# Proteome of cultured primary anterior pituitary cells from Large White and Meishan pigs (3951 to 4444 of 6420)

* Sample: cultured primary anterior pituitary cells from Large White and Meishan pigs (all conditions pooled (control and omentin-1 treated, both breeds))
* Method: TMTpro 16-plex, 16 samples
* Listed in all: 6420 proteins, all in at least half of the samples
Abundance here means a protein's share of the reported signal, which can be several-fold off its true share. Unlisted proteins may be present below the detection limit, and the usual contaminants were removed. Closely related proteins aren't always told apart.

| symbol | description | abundance (ppm) |
| --- | --- | --- |
| TRAPPC11 | Trafficking protein particle complex subunit 11 | 42 |
| NDUFS5 | NADH dehydrogenase [ubiquinone] iron-sulfur protein 5 | 42 |
| TK2 | Thymidine kinase 2 | 42 |
| APRT | adenine phosphoribosyltransferase | 42 |
| COPS6 | COP9 signalosome complex subunit 6 | 42 |
| IL27RA | Interleukin 27 receptor subunit alpha | 42 |
| KIAA0040 | KIAA0040 | 42 |
| TOMM5 | Mitochondrial import receptor subunit TOM5 | 42 |
| EIF3K | Eukaryotic translation initiation factor 3 subunit K | 42 |
| ADAR | Adenosine deaminase RNA specific | 42 |
| MADD | MAP kinase-activating death domain protein | 42 |
| TMEM263 | Transmembrane protein 263 | 42 |
| HIGD1A | HIG1 domain family member 1A, mitochondrial isoform a | 42 |
| ELF3 | E74 like ETS transcription factor 3 | 42 |
| BLVRA | Biliverdin reductase A | 42 |
| COX10 | Protoheme IX farnesyltransferase, mitochondrial | 42 |
| ALPL | Alkaline phosphatase | 42 |
| NOP53 | Ribosome biogenesis protein NOP53 | 42 |
| PPWD1 | peptidylprolyl isomerase | 42 |
| IER3IP1 | Immediate early response 3-interacting protein 1 | 42 |
| HMG20A | High mobility group protein 20A | 42 |
| NR2C2AP | Nuclear receptor 2C2 associated protein | 42 |
| NTAN1 | Protein N-terminal asparagine amidohydrolase | 42 |
| SLC4A4 | Anion exchange protein | 42 |
| PTCD2 | Pentatricopeptide repeat-containing protein 2, mitochondrial | 42 |
| SLC35A3 | UDP-N-acetylglucosamine transporter | 42 |
| NACC1 | Nucleus accumbens associated 1 | 42 |
| EVI5 | Ecotropic viral integration site 5 | 42 |
| C2H11orf58 | Small acidic protein | 42 |
| TRIP6 | Thyroid hormone receptor interactor 6 | 42 |
| PLLP | Plasmolipin | 42 |
| HAUS7 | HAUS augmin like complex subunit 7 | 42 |
| COASY | Bifunctional coenzyme A synthase | 42 |
| SGSM3 | RUN and TBC1 domain-containing protein 3 | 42 |
| CADM4 | Cell adhesion molecule 4 | 42 |
| SNX8 | Sorting nexin-8 | 41 |
| CAMK2G | calcium/calmodulin-dependent protein kinase | 41 |
| RPL22L1 | 60S ribosomal protein L22-like 1 | 41 |
| PYCR3 | Pyrroline-5-carboxylate reductase | 41 |
| MPZL1 | Myelin protein zero like 1 | 41 |
| THOC2 | THO complex subunit 2 | 41 |
| RNF40 | E3 ubiquitin protein ligase | 41 |
| CEP55 | Centrosomal protein 55 | 41 |
| ECHDC1 | Ethylmalonyl-CoA decarboxylase | 41 |
| S100A4 | Protein S100 | 41 |
| MT-CO1 | Cytochrome c oxidase subunit 1 | 41 |
| REPS2 | RALBP1 associated Eps domain containing 2 | 41 |
| GPX4 | Phospholipid hydroperoxide glutathione peroxidase | 41 |
| NVL | Nuclear VCP like | 41 |
| FAF2 | FAS-associated factor 2 | 41 |
| PRELID2 | PRELI domain containing 2 | 41 |
| ASAP2 | Arf-GAP with SH3 domain, ANK repeat and PH domain-containing protein 2 isoform a | 41 |
| TRIM59 | Tripartite motif containing 59 | 41 |
| GTF2A1 | Ral transcription factor IIA subunit 1 | 41 |
| OCIAD2 | OCIA domain containing 2 | 41 |
| TPST1 | Protein-tyrosine sulfotransferase | 41 |
| CLN5 | CLN5 intracellular trafficking protein | 41 |
| MXRA7 | Matrix remodeling associated 7 | 41 |
| BCR | BCR activator of RhoGEF and GTPase | 41 |
| NOL8 | Nucleolar protein 8 | 41 |
| DNAAF10 | Dynein axonemal assembly factor 10 | 41 |
| NECAP1 | Adaptin ear-binding coat-associated protein 1 | 41 |
| WBP11 | WW domain-binding protein 11 | 41 |
| TAF15 | TATA-box binding protein associated factor 15 | 41 |
| SLC15A4 | Solute carrier family 15 member 4 | 41 |
| ACYP1 | Acylphosphatase-1 | 41 |
| SRSF6 | SFRS6 | 41 |
| COG8 | Conserved oligomeric Golgi complex subunit 8 | 41 |
| JUNB | Transcription factor JunB | 41 |
| PDZD11 | PDZ domain-containing protein 11 | 41 |
| RRP7A | Ribosomal RNA processing 7 homolog A | 41 |
| ATP2A3 | Sarcoplasmic/endoplasmic reticulum calcium ATPase 3 | 41 |
| IDUA | Alpha-L-iduronidase | 41 |
| EDN1 | Endothelin-1 | 41 |
| NOP14 | NOP14 nucleolar protein | 41 |
| GTF2F2 | General transcription factor IIF subunit 2 | 41 |
| FST | Follistatin | 41 |
| THOC5 | THO complex 5 | 41 |
| YIPF3 | Protein YIPF3 | 41 |
| LTBP2 | Latent transforming growth factor beta binding protein 2 | 41 |
| SPRY2 | Protein sprouty homolog 2 | 41 |
| CRELD2 | protein disulfide-isomerase | 41 |
| MIER1 | Mesoderm induction early response protein 1 | 41 |
| LTV1 | Protein LTV1 homolog | 41 |
| CHD8 | Chromodomain-helicase-DNA-binding protein 8 | 41 |
| YTHDC1 | YTH domain-containing family protein | 40 |
| RAP2C | Ras-related protein Rap-2 | 40 |
| SDR39U1 | Short chain dehydrogenase/reductase family 39U member 1 | 40 |
| NMD3 | 60S ribosomal export protein NMD3 | 40 |
| MOB1A | MOB kinase activator 1A | 40 |
| ASPSCR1 | ASPSCR1 tether for SLC2A4, UBX domain containing | 40 |
| SMPD4 | Sphingomyelin phosphodiesterase 4 | 40 |
| RBM6 | RNA binding motif protein 6 | 40 |
| SHOC2 | Leucine-rich repeat protein SHOC-2 isoform 1 | 40 |
| MINK1 | non-specific serine/threonine protein kinase | 40 |
| WDR45B | WD repeat domain phosphoinositide-interacting protein 3 | 40 |
| SMARCB1 | SWI/SNF-related matrix-associated actin-dependent regulator of chromatin subfamily B member 1 | 40 |
| ANGPTL3 | Angiopoietin like 3 | 40 |
| PSME4 | Proteasome activator complex subunit 4 | 40 |
| RUNX1 | Runt-related transcription factor | 40 |
| SESTD1 | SEC14 and spectrin domain containing 1 | 40 |
| FNBP1 | Formin binding protein 1 | 40 |
| SCAF4 | SR-related CTD associated factor 4 | 40 |
| CCDC167 | Coiled-coil domain-containing protein 167 | 40 |
| RPUSD2 | RNA pseudouridine synthase domain containing 2 | 40 |
| QTRT1 | Queuine tRNA-ribosyltransferase catalytic subunit 1 | 40 |
| CP | Ceruloplasmin | 40 |
| QPCTL | glutaminyl-peptide cyclotransferase | 40 |
| VPS51 | Vacuolar protein sorting-associated protein 51 homolog | 40 |
| UFD1 | Ubiquitin recognition factor in ER associated degradation 1 | 40 |
| KRR1 | KRR1 small subunit processome component | 40 |
| DNTTIP2 | Deoxynucleotidyltransferase terminal interacting protein 2 | 40 |
| CUL4A | Cullin 4A | 40 |
| CFI | Complement factor I | 40 |
| ZMIZ2 | Zinc finger MIZ domain-containing protein 2 isoform X5 | 40 |
| PTGES | Prostaglandin E synthase | 40 |
| RBPJ | Recombination signal binding protein for immunoglobulin kappa J region | 40 |
| MVB12A | Multivesicular body subunit 12A | 40 |
| LTN1 | E3 ubiquitin-protein ligase listerin | 40 |
| NUP85 | Nuclear pore complex protein Nup85 | 40 |
| IRF6 | Interferon regulatory factor 6 | 40 |
| MTMR1 | Phosphatidylinositol-3,5-bisphosphate 3-phosphatase | 40 |
| CLMN | Calmin | 40 |
| SLC17A5 | Sialin | 40 |
| NDUFA11 | NADH dehydrogenase [ubiquinone] 1 alpha subcomplex subunit 11 | 40 |
| SBF2 | SET binding factor 2 | 40 |
| TANC1 | Tetratricopeptide repeat, ankyrin repeat and coiled-coil containing 1 | 40 |
| SLA-DRA1 | MHC class II antigen | 40 |
| SMIM7 | Small integral membrane protein 7 | 40 |
| PIGX | Phosphatidylinositol-glycan biosynthesis class X protein | 40 |
| PEX3 | Peroxisomal assembly protein PEX3 | 40 |
| WDR55 | WD repeat-containing protein 55 | 40 |
| DUS3L | tRNA-dihydrouridine(47) synthase | 40 |
| NEK9 | non-specific serine/threonine protein kinase | 40 |
| TIMM8B | Mitochondrial import inner membrane translocase subunit | 40 |
| ABCF3 | ATP binding cassette subfamily F member 3 | 40 |
| SPC24 | Kinetochore protein Spc24 | 39 |
| FMR1 | Fragile X mental retardation protein 1 | 39 |
| MUC4 | Mucin 4, cell surface associated | 39 |
| FBXO3 | F-box only protein 3 | 39 |
| S100A13 | Protein S100-A13 | 39 |
| SDHD | Succinate dehydrogenase [ubiquinone] cytochrome b small subunit, mitochondrial | 39 |
| SYVN1 | RING-type E3 ubiquitin transferase | 39 |
| WDR73 | WD repeat domain 73 | 39 |
| WWC1 | WW and C2 domain containing 1 | 39 |
| SSH3 | protein-serine/threonine phosphatase | 39 |
| C4H1orf226 | Nitric oxide synthase 1 adaptor protein | 39 |
| FMNL3 | Formin like 3 | 39 |
| RNF130 | Ring finger protein 130 | 39 |
| NOSIP | Nitric oxide synthase-interacting protein | 39 |
| UBE2C | Ubiquitin-conjugating enzyme E2 C | 39 |
| DCAF1 | DDB1 and CUL4 associated factor 1 | 39 |
| QTRT2 | Queuine tRNA-ribosyltransferase accessory subunit 2 | 39 |
| THBS4 | Thrombospondin 4 | 39 |
| KRI1 | Protein KRI1 homolog | 39 |
| B4GAT1 | Beta-1,4-glucuronyltransferase 1 | 39 |
| FABP3 | Fatty acid-binding protein, heart | 39 |
| ERBB2 | Receptor protein-tyrosine kinase | 39 |
| ELOA | Elongin-A | 39 |
| CASKIN2 | CASK interacting protein 2 | 39 |
| IMP3 | IMP U3 small nucleolar ribonucleoprotein 3 | 39 |
| STARD10 | StAR related lipid transfer domain containing 10 | 39 |
| TUBA1B | Tubulin alpha-1B chain | 39 |
| A0A5G2QN35 | UEV domain-containing protein | 39 |
| CCDC9 | Coiled-coil domain containing 9 | 39 |
| CERS4 | Ceramide synthase 4 | 39 |
| ASCC2 | Activating signal cointegrator 1 complex subunit 2 | 39 |
| PPP2R5A | Serine/threonine-protein phosphatase 2A 56 kDa regulatory subunit | 39 |
| A0A480RQR3 | arylamine N-acetyltransferase | 39 |
| MTPN | Myotrophin | 39 |
| PRKRA | Protein activator of interferon induced protein kinase EIF2AK2 | 39 |
| PCYT1A | choline-phosphate cytidylyltransferase | 39 |
| SPNS1 | Protein spinster homolog 1 | 39 |
| ZFYVE26 | Zinc finger FYVE domain-containing protein 26 | 39 |
| URM1 | Ubiquitin-related modifier 1 | 39 |
| HMMR | Hyaluronan mediated motility receptor | 39 |
| OGFR | Opioid growth factor receptor (OGFr) conserved domain-containing protein | 39 |
| TTC38 | Tetratricopeptide repeat protein 38 | 39 |
| SYNGR2 | Synaptogyrin | 39 |
| TFIP11 | Tuftelin-interacting protein 11 | 39 |
| BET1 | Bet1 golgi vesicular membrane trafficking protein | 39 |
| CFAP36 | Cilia- and flagella-associated protein 36 | 39 |
| STAU2 | Double-stranded RNA-binding protein Staufen homolog 2 | 39 |
| FAM234B | Family with sequence similarity 234 member B | 39 |
| PSME3IP1 | Proteasome activator subunit 3 interacting protein 1 | 39 |
| TRRAP | Transformation/transcription domain associated protein | 39 |
| BICD1 | BICD cargo adaptor 1 | 39 |
| USP25 | Ubiquitin carboxyl-terminal hydrolase 25 isoform USP25m | 39 |
| RMDN3 | Regulator of microtubule dynamics protein 3 | 39 |
| SAP30BP | SAP30 binding protein | 39 |
| GLRX2 | Glutaredoxin-2, mitochondrial | 39 |
| NEBL | Nebulette | 39 |
| NCK2 | Cytoplasmic protein | 39 |
| FMC1 | Protein FMC1 homolog | 39 |
| HDDC3 | Guanosine-3,5-bis(diphosphate) 3-pyrophosphohydrolase MESH1 | 39 |
| TRIM21 | RING-type E3 ubiquitin transferase | 39 |
| TAPT1 | Transmembrane anterior posterior transformation 1 | 39 |
| SEMA3B | Semaphorin 3B | 38 |
| CTPS2 | CTP synthase | 38 |
| SLC9A6 | Sodium/hydrogen exchanger | 38 |
| TTC21B | Tetratricopeptide repeat domain 21B | 38 |
| FHL2 | Four and a half LIM domains 2 | 38 |
| SCYL2 | SCY1 like pseudokinase 2 | 38 |
| RAMAC | RNMT-activating mini protein | 38 |
| ZC3H7A | Zinc finger CCCH domain-containing protein 7A | 38 |
| AKT1S1 | AKT1 substrate 1 | 38 |
| HEATR5A | HEAT repeat containing 5A | 38 |
| NCBP2AS2 | NCBP2 antisense 2 (head to head) | 38 |
| SEL1L3 | SEL1L family member 3 | 38 |
| DDX54 | RNA helicase | 38 |
| STX11 | Syntaxin 11 | 38 |
| TCP11L1 | T-complex 11 like 1 | 38 |
| C2H19orf25 | Chromosome 2 C19orf25 homolog | 38 |
| PBRM1 | Polybromo 1 | 38 |
| LANCL1 | Glutathione S-transferase LANCL1 | 38 |
| ANGPTL4 | Angiopoietin-related protein 4 | 38 |
| ELMOD2 | ELMO domain containing 2 | 38 |
| WDR4 | WD repeat domain 4 | 38 |
| UTP6 | UTP6 small subunit processome component | 38 |
| ACKR3 | Atypical chemokine receptor 3 | 38 |
| KIAA1549 | KIAA1549 | 38 |
| FRZB | Secreted frizzled-related protein 3 | 38 |
| GRIP1 | Glutamate receptor interacting protein 1 | 38 |
| ADAMTS13 | ADAM metallopeptidase with thrombospondin type 1 motif 13 | 38 |
| TSSC4 | U5 small nuclear ribonucleoprotein TSSC4 | 38 |
| METTL8 | tRNA N(3)-methylcytidine methyltransferase | 38 |
| PRKCI | Protein kinase C | 38 |
| CTSF | Cathepsin F | 38 |
| SMIM26 | Small integral membrane protein 26 | 38 |
| AGTRAP | Angiotensin II receptor associated protein | 38 |
| CTBP2 | C-terminal binding protein 2 | 38 |
| TRMT10A | tRNA (guanine(9)-N(1))-methyltransferase | 38 |
| VRK2 | non-specific serine/threonine protein kinase | 38 |
| CIP2A | Cell proliferation regulating inhibitor of protein phosphatase 2A | 38 |
| VPS26C | Down syndrome critical region protein 3 isoform 1 | 37 |
| WTAP | Pre-mRNA-splicing regulator WTAP | 37 |
| DICER1 | Endoribonuclease Dicer | 37 |
| BECN1 | Beclin-1 | 37 |
| FAT4 | FAT atypical cadherin 4 | 37 |
| PAOX | Polyamine oxidase | 37 |
| CEP170B | Centrosomal protein 170B | 37 |
| HEBP2 | Heme binding protein 2 | 37 |
| DVL3 | Dishevelled segment polarity protein 3 | 37 |
| LARP4B | La ribonucleoprotein 4B | 37 |
| IFT27 | Intraflagellar transport 27 | 37 |
| ARL2 | ADP-ribosylation factor-like protein 2 | 37 |
| MTFMT | Methionyl-tRNA formyltransferase, mitochondrial | 37 |
| BAZ1A | Bromodomain adjacent to zinc finger domain 1A | 37 |
| EXOSC4 | Exosome complex component RRP41 | 37 |
| DDR2 | receptor protein-tyrosine kinase | 37 |
| POLD2 | DNA polymerase delta subunit 2 | 37 |
| NUP35 | Nucleoporin NUP53 | 37 |
| GTF3C1 | General transcription factor 3C polypeptide 1 isoform 1 | 37 |
| PYM1 | PYM homolog 1, exon junction complex associated factor | 37 |
| TMEM209 | Transmembrane protein 209 | 37 |
| ADAMTS4 | A disintegrin and metalloproteinase with thrombospondin motifs 4 | 37 |
| ANKLE2 | Ankyrin repeat and LEM domain containing 2 | 37 |
| BORCS6 | BLOC-1-related complex subunit 6 | 37 |
| BCKDK | Protein-serine/threonine kinase | 37 |
| FILIP1L | Filamin A interacting protein 1 like | 37 |
| ADGRL4 | Adhesion G protein-coupled receptor L4 | 37 |
| GBF1 | Golgi brefeldin A resistant guanine nucleotide exchange factor 1 | 37 |
| TMCO3 | Transmembrane and coiled-coil domain-containing protein 3 isoform 1 | 37 |
| POLR1C | DNA-directed RNA polymerases I and III subunit RPAC1 | 37 |
| CCM2 | CCM2 scaffold protein | 37 |
| TRIR | Telomerase RNA component interacting RNase | 37 |
| ISCA2 | Iron-sulfur cluster assembly 2 | 37 |
| TBC1D17 | TBC1 domain family member 17 | 37 |
| ELP3 | Elongator complex protein 3 | 37 |
| ADCK5 | AarF domain containing kinase 5 | 37 |
| MPDU1 | Mannose-P-dolichol utilization defect 1 protein | 37 |
| WWOX | WW domain-containing oxidoreductase | 37 |
| FLRT2 | Fibronectin leucine rich transmembrane protein 2 | 37 |
| AASS | Aminoadipate-semialdehyde synthase | 37 |
| AMFR | Autocrine motility factor receptor | 37 |
| RAB4A | Ras-related protein Rab-4 | 37 |
| B3GNT5 | Lactosylceramide 1,3-N-acetyl-beta-D-glucosaminyltransferase | 37 |
| SCAMP3 | Secretory carrier-associated membrane protein | 37 |
| ARMH3 | Armadillo like helical domain containing 3 | 37 |
| FHOD1 | Formin homology 2 domain containing 1 | 37 |
| TYK2 | Tyrosine-protein kinase | 37 |
| LRP5 | Low-density lipoprotein receptor-related protein | 37 |
| CA5B | Carbonic anhydrase | 37 |
| COPS8 | COP9 signalosome complex subunit 8 | 37 |
| PAK4 | non-specific serine/threonine protein kinase | 37 |
| LOC100127131 | Tubulin alpha chain | 36 |
| XAB2 | XPA binding protein 2 | 36 |
| ENO3 | Beta-enolase | 36 |
| SELENOF | Selenoprotein F | 36 |
| SNX30 | Sorting nexin-30 | 36 |
| CAMSAP1 | Calmodulin regulated spectrin associated protein 1 | 36 |
| RNASE1 | Ribonuclease pancreatic | 36 |
| CBS | Cystathionine beta-synthase | 36 |
| MAPRE2 | Microtubule-associated protein RP/EB family member 2 | 36 |
| CDC42EP4 | CDC42 effector protein 4 | 36 |
| PCBD2 | 4a-hydroxytetrahydrobiopterin dehydratase | 36 |
| NRBP1 | Nuclear receptor binding protein 1 | 36 |
| OTUD6B | ubiquitinyl hydrolase 1 | 36 |
| CETN3 | Centrin 3 | 36 |
| CWC22 | Pre-mRNA-splicing factor CWC22 homolog | 36 |
| C4H8orf82 | Chromosome 4 C8orf82 homolog | 36 |
| IRAK4 | Interleukin-1 receptor-associated kinase 4 | 36 |
| GCAT | Glycine C-acetyltransferase | 36 |
| PTDSS1 | Phosphatidylserine synthase | 36 |
| TMEM230 | Transmembrane protein 230 | 36 |
| YIF1A | Protein YIF1 | 36 |
| TTYH2 | Protein tweety homolog | 36 |
| COG1 | Conserved oligomeric Golgi complex subunit 1 | 36 |
| PIGU | Phosphatidylinositol glycan anchor biosynthesis class U | 36 |
| CHIC2 | Cysteine rich hydrophobic domain 2 | 36 |
| DHDH | Trans-1,2-dihydrobenzene-1,2-diol dehydrogenase | 36 |
| SRPK2 | non-specific serine/threonine protein kinase | 36 |
| DNAJB2 | DnaJ heat shock protein family (Hsp40) member B2 | 36 |
| TENM3 | Teneurin transmembrane protein 3 | 36 |
| PKN1 | protein kinase C | 36 |
| CEP170 | Centrosomal protein 170 | 36 |
| CCZ1 | Vacuolar fusion protein CCZ1 homolog | 36 |
| CDK5 | Cell division protein kinase 5 | 36 |
| HSPA4L | Heat shock protein family A (Hsp70) member 4 like | 36 |
| THOC7 | THO complex subunit 7 homolog | 36 |
| BID | BH3-interacting domain death agonist | 36 |
| TIPRL | TIP41-like protein | 36 |
| ZFPL1 | Zinc finger protein-like 1 | 36 |
| BMP2K | BMP2 inducible kinase | 36 |
| ZNF22 | Zinc finger protein 22 | 36 |
| TMEM160 | Transmembrane protein 160 | 36 |
| YY1 | YY1 transcription factor | 36 |
| P4HA3 | procollagen-proline 4-dioxygenase | 36 |
| XYLT2 | Xylosyltransferase 2 | 36 |
| BCAT2 | Branched-chain-amino-acid aminotransferase | 36 |
| FCHO2 | F-BAR domain only protein 2 | 35 |
| PCID2 | PCI domain-containing protein 2 | 35 |
| PAK1 | non-specific serine/threonine protein kinase | 35 |
| EIF2B1 | Translation initiation factor eIF-2B subunit alpha | 35 |
| PPP1R12C | Protein phosphatase 1 regulatory subunit | 35 |
| NAA35 | N-alpha-acetyltransferase 35, NatC auxiliary subunit | 35 |
| ANO8 | Anoctamin | 35 |
| POSTN | Periostin | 35 |
| CLNS1A | Methylosome subunit pICln | 35 |
| ZFYVE1 | Zinc finger FYVE domain-containing protein 1 isoform 1 | 35 |
| TBCE | Tubulin-specific chaperone E | 35 |
| AP1G2 | AP-1 complex subunit gamma | 35 |
| COQ2 | 4-hydroxybenzoate polyprenyltransferase, mitochondrial | 35 |
| TSKU | Tsukushi, small leucine rich proteoglycan | 35 |
| TAB1 | TGF-beta activated kinase 1 (MAP3K7) binding protein 1 | 35 |
| GORAB | RAB6-interacting golgin | 35 |
| ZC3H7B | Zinc finger CCCH domain-containing protein 7B | 35 |
| AKAP13 | A-kinase anchor protein 13 | 35 |
| ABHD4 | Abhydrolase domain containing 4, N-acyl phospholipase B | 35 |
| C11orf98 | Chromosome 11 open reading frame 98 | 35 |
| SLC10A3 | Ubiquitin-like protein 4A | 35 |
| CHRDL1 | Chordin like 1 | 35 |
| XXYLT1 | Xyloside xylosyltransferase 1 | 35 |
| ENPP2 | Ectonucleotide pyrophosphatase/phosphodiesterase 2 | 35 |
| UBA5 | Ubiquitin-like modifier-activating enzyme 5 | 35 |
| VSIG8 | V-set and immunoglobulin domain containing 8 | 35 |
| PTBP3 | Polypyrimidine tract binding protein 3 | 35 |
| SLC26A2 | Sulfate transporter | 35 |
| TXLNG | Gamma-taxilin isoform 1 | 35 |
| FBP1 | Fructose-1,6-bisphosphatase 1 | 35 |
| TPD52L1 | TPD52 like 1 | 35 |
| LRP8 | LDL receptor related protein 8 | 35 |
| ANKS1A | Ankyrin repeat and sterile alpha motif domain containing 1A | 35 |
| CASP8 | Caspase-8 | 35 |
| PACS1 | Phosphofurin acidic cluster sorting protein 1 | 35 |
| HPDL | 4-hydroxyphenylpyruvate dioxygenase | 35 |
| PXYLP1 | 2-phosphoxylose phosphatase 1 | 35 |
| TPX2 | TPX2 microtubule nucleation factor | 35 |
| CDKAL1 | tRNA-t(6)A37 methylthiotransferase | 35 |
| COA1 | Cytochrome c oxidase assembly factor 1 | 35 |
| RAB3A | Ras-related protein Rab-3A | 35 |
| CAV2 | Caveolin-2 | 35 |
| ARMT1 | Sugar phosphate phosphatase | 35 |
| PTGDS | Prostaglandin-H2 D-isomerase | 35 |
| STX3 | Syntaxin 3 | 35 |
| PIEZO2 | Piezo-type mechanosensitive ion channel component | 35 |
| GTF2B | Transcription initiation factor IIB | 35 |
| MTERF2 | Mitochondrial transcription termination factor 2 | 35 |
| DUSP11 | Dual specificity phosphatase 11 | 35 |
| PSMG3 | Proteasome assembly chaperone 3 | 35 |
| GLMP | Glycosylated lysosomal membrane protein | 35 |
| PLPP1 | Phospholipid phosphatase 1 | 35 |
| FICD | Protein adenylyltransferase FICD | 35 |
| SAFB2 | Scaffold attachment factor B2 | 35 |
| DLGAP4 | DLG associated protein 4 | 34 |
| AHCTF1 | AT-hook containing transcription factor 1 | 34 |
| NCS1 | Neuronal calcium sensor 1 | 34 |
| GRAMD1A | GRAM domain containing 1A | 34 |
| DERL2 | Derlin | 34 |
| TRIM16 | Tripartite motif containing 16 | 34 |
| CELA1 | Chymotrypsin-like elastase family member 1 | 34 |
| RHOB | RHOB | 34 |
| ALAS1 | 5-aminolevulinate synthase | 34 |
| PIP4P1 | Phosphatidylinositol-4,5-bisphosphate 4-phosphatase | 34 |
| THOC1 | THO complex 1 | 34 |
| RPL14 | Large ribosomal subunit protein eL14 | 34 |
| GNPNAT1 | Glucosamine 6-phosphate N-acetyltransferase | 34 |
| SMIM4 | Small integral membrane protein 4 | 34 |
| NAAA | N-acylethanolamine-hydrolyzing acid amidase | 34 |
| DDX24 | ATP-dependent RNA helicase | 34 |
| NAGPA | N-acetylglucosamine-1-phosphodiester alpha-N-acetylglucosaminidase | 34 |
| PRSS23 | Serine protease 23 | 34 |
| GSTM3 | Glutathione S-transferase | 34 |
| SNF8 | Vacuolar-sorting protein SNF8 | 34 |
| NBR1 | NBR1 autophagy cargo receptor | 34 |
| RIF1 | Replication timing regulatory factor 1 | 34 |
| GRK6 | G protein-coupled receptor kinase | 34 |
| POGZ | Pogo transposable element derived with ZNF domain | 34 |
| MAGED1 | Melanoma-associated antigen D1 | 34 |
| SURF6 | Surfeit 6 | 34 |
| UTP3 | UTP3 small subunit processome component | 34 |
| KIF1B | Kinesin family member 1B | 34 |
| MOBKL3 | MOB-like protein phocein | 34 |
| SLC25A19 | Mitochondrial thiamine pyrophosphate carrier | 34 |
| ISG15 | ISG15 ubiquitin like modifier | 34 |
| TRIAP1 | TP53 regulated inhibitor of apoptosis 1 | 34 |
| PTS | 6-pyruvoyl tetrahydrobiopterin synthase | 34 |
| CCER2 | Coiled-coil glutamate rich protein 2 | 34 |
| NHLRC3 | NHL repeat containing 3 | 34 |
| NHP2 | Ribonucloprotein | 34 |
| GSK3A | [tau protein] kinase | 34 |
| CCDC43 | Coiled-coil domain-containing protein 43 | 34 |
| RAB5B | RAB5B, member RAS oncogene family | 34 |
| TBPL2 | TATA box-binding protein-like 2 | 34 |
| MAGI3 | Membrane-associated guanylate kinase, WW and PDZ domain-containing protein 3 | 34 |
| SLC8A1 | Sodium/calcium exchanger 1 | 34 |
| MED22 | Mediator of RNA polymerase II transcription subunit 22 | 34 |
| SAMD4B | Sterile alpha motif domain containing 4B | 34 |
| INAFM2 | InaF motif containing 2 | 34 |
| AHSA2 | Activator of HSP90 ATPase homolog 2 | 34 |
| WDR37 | WD repeat-containing protein 37 | 34 |
| PNPO | pyridoxal 5-phosphate synthase | 34 |
| NDRG4 | NDRG family member 4 | 34 |
| ESAM | Endothelial cell adhesion molecule | 34 |
| KDM5A | [histone H3]-trimethyl-L-lysine(4) demethylase | 34 |
| IPO11 | Importin 11 | 34 |
| GAP43 | Neuromodulin | 34 |
| TOR3A | Torsin family 3 member A | 34 |
| SCAMP2 | Secretory carrier-associated membrane protein | 34 |
| MISP3 | A-kinase anchor protein 2 C-terminal domain-containing protein | 34 |
| ZBTB8OS | Protein archease | 34 |
| DNAAF5 | Dynein axonemal assembly factor 5 | 33 |
| GIT1 | GIT ArfGAP 1 | 33 |
| DUS2 | Dihydrouridine synthase 2 | 33 |
| MFSD6 | Major facilitator superfamily domain-containing protein 6 | 33 |
| ENPEP | Glutamyl aminopeptidase | 33 |
| SPG11 | SPG11 vesicle trafficking associated, spatacsin | 33 |
| THG1L | tRNA(His) guanylyltransferase | 33 |
| LSAMP | Limbic system associated membrane protein | 33 |
| METAP1 | Methionine aminopeptidase | 33 |
| UQCC3 | Ubiquinol-cytochrome-c reductase complex assembly factor 3 | 33 |
| PROCR | Protein C receptor | 33 |
| SLC25A16 | Graves disease carrier protein isoform a | 33 |
| SNRPG | Small nuclear ribonucleoprotein G | 33 |
| BMP4 | Bone morphogenetic protein 4 | 33 |
| MAN1C1 | alpha-1,2-Mannosidase | 33 |
| WDR36 | WD repeat domain 36 | 33 |
| IL18 | Interleukin-18 | 33 |
| TMPPE | Transmembrane protein with metallophosphoesterase domain | 33 |
| SLC6A8 | Transporter | 33 |
| GAS7 | Growth arrest specific 7 | 33 |
| FAH | Fumarylacetoacetase | 33 |
| ARHGEF10 | Rho guanine nucleotide exchange factor 10 | 33 |
| IPO4 | Importin 4 | 33 |
| COX16 | Cytochrome c oxidase assembly protein COX16 homolog, mitochondrial | 33 |
| PEX11A | Peroxisomal biosis factor 11 alpha | 33 |
| MTR | Methionine synthase | 33 |
| SRP19 | Signal recognition particle 19 kDa protein | 33 |
| IFI35 | Interferon induced protein 35 | 33 |
| POFUT2 | GDP-fucose protein O-fucosyltransferase 2 | 33 |
| RIOX1 | Bifunctional lysine-specific demethylase and histidyl-hydroxylase | 33 |
| MIB1 | RING-type E3 ubiquitin transferase | 33 |
| TMCO1 | Calcium load-activated calcium channel | 33 |
| TIMM10B | Mitochondrial import inner membrane translocase subunit | 33 |
| RAF1 | RAF proto-oncogene serine/threonine-protein kinase | 33 |
| NOCT | Nocturnin | 33 |
| OSBPL1A | Oxysterol-binding protein | 33 |
| AGPAT4 | 1-acyl-sn-glycerol-3-phosphate acyltransferase delta | 33 |
| B3GNT2 | Hexosyltransferase | 33 |
| SCAMP4 | Secretory carrier-associated membrane protein | 33 |
| RIOX2 | Bifunctional lysine-specific demethylase and histidyl-hydroxylase | 33 |
| RRP1 | Ribosomal RNA processing 1 | 33 |
| FGFR1 | Fibroblast growth factor receptor | 33 |
| MMP15 | Matrix metallopeptidase 15 | 33 |
| ANTXR1 | ANTXR cell adhesion molecule 1 | 33 |
| TBK1 | TANK binding kinase 1 | 33 |
| EOGT | EGF domain-specific O-linked N-acetylglucosamine transferase | 33 |
| NOM1 | Nucleolar protein with MIF4G domain 1 | 33 |
| FNBP4 | Formin binding protein 4 | 33 |
| KDM2A | Lysine demethylase 2A | 33 |
| CTDSPL | protein-serine/threonine phosphatase | 33 |
| BSDC1 | BSD domain containing 1 | 33 |
| SCAF1 | SR-related CTD associated factor 1 | 33 |
| LOC110257570 | TRPM8 channel-associated factor 2 isoform X1 | 33 |